RANGAP1 Ran GTPase activating protein 1, Chlorocebus sabaeus

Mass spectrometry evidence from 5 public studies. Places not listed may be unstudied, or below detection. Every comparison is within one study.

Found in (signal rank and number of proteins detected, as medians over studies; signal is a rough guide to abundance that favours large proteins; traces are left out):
  Vero E6 cells [no. 390 of 5100 (2 studies, 260 to 510)]
  Vero E6 cells (Chlorocebus sabaeus with Severe acute respiratory syndrome coronavirus 2) [no. 670 of 4300 (4 studies, 210 to 1000)]
  COS-7 cells [no. 1400 of 7900 (1 study)]